## Aspartate-beta-hydroxylase (Asph), Rattus norvegicus

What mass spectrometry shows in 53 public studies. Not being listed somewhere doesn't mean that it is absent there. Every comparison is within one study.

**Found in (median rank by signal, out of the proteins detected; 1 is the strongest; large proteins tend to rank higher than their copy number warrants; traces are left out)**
* ependymal cells | #250 of 1100 (1 study)
* cardiomyocyte-neuron co-culture | #370 of 2500 (1 study)
* neurointermediate lobe of pituitary | #820 of 7400 (2 studies, 760 to 880)
* bone marrow mesenchymal stromal cells | #880 of 7300 (1 study)
* R28 cells | #750 of 4200 (1 study)
* plantaris muscle | #400 of 1100 (1 study)
* prostate | #760 of 3900 (1 study)
* periodontal ligament | #300 of 600 (1 study)
* skin | #360 of 780 (1 study)
* tibialis anterior muscle | #350 of 640 (1 study)
* right ventricle | #1100 of 5300 (1 study)
* RCS cells | #900 of 3400 (1 study)
* heart | #1100 of 4500 (6 studies, 420 to 2500)
* primitive heart tube | #1400 of 7100 (1 study)
* left ventricle | #1300 of 5400 (1 study)
* submandibular gland | #1200 of 4700 (1 study)
* heart primordium | #1600 of 7200 (1 study)
* lung | #1600 of 7600 (2 studies, 1100 to 2100)
* NR8383 cells | #1500 of 6000 (1 study)
* atrial cardiomyocytes | #1300 of 4400 (1 study)
* skeletal muscle | #1200 of 3400 (1 study)
* trigeminal ganglion | #1400 of 4800 (1 study)
* heart left ventricle | #1200 of 3300 (4 studies, 1000 to 2000)
* kidney | #1800 of 7300 (3 studies, 1300 to 2800)
* INS-1E cells | #2200 of 10000 (1 study)
* left atrium | #1600 of 5600 (1 study)
* glomerulus | #1800 of 6200 (1 study)
* liver | #1400 of 3700 (7 studies, 990 to 1800)
* cardiac fibroblasts | #1200 of 2800 (1 study)
* right atrium | #1800 of 5700 (1 study)
* ovary | #1200 of 2400 (1 study)
* kidney tubules | #2000 of 5900 (1 study)
* frontal cortex | #2300 of 6700 (1 study)
* cerebellum molecular layer | #2100 of 5100 (1 study)
* astrocytes | #1900 of 3700 (1 study)
* hippocampus | #3000 of 8000 (3 studies, 2500 to 5500)
* spinal cord | #3000 of 6900 (2 studies, 2900 to 3000)
* cerebellar white matter | #2700 of 4900 (1 study)
* cortical neurons | #2800 of 4700 (1 study)
* testis | #3200 of 5600 (1 study)
* cultured neuronal cells | #4400 of 6300 (1 study)

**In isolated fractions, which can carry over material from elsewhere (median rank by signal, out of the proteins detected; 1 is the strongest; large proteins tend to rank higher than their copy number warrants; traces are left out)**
* L6 myoblasts, membranes | #520 of 6200 (1 study)
* INS-1E cells, membranes | #880 of 9300 (1 study)
* frontal cortex, synaptosomes | #1800 of 6700 (1 study)

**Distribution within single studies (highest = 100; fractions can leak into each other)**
* lung 100, kidney 96, skeletal muscle 88, testis 24
* fractions of INS-1E cells: membranes 100, whole 33, nucleus 17

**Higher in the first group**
* MCAO with 14 days reperfusion vs sham, in right cerebral cortex of adult rats: 1.9× (n=4)

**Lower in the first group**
* 3 days of differentiation vs undifferentiated myoblasts, in membrane-enriched fraction of rat L6 myoblast cell line differentiated into myotubes: 1.5× (n=3)
* 7-day myotubes vs undifferentiated myoblasts, in membrane-enriched fraction of rat L6 myoblast cell line differentiated into myotubes: 1.7× (n=3)

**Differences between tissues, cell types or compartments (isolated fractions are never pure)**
* cardiac fibroblasts vs cardiomyocytes, in Rattus norvegicus: 2.9× higher (n=3)
* membrane fraction vs total lysate, in Rattus norvegicus INS-1E cells: 2.4× higher (n=3)
* nucleus vs total lysate, in Rattus norvegicus INS-1E cells: 2× lower (n=3)
* right atrium vs right ventricle, in heart tissue of rats: 2.4× lower (n=3)
* testis vs kidney, in Rattus norvegicus: 3.8× lower (n=4)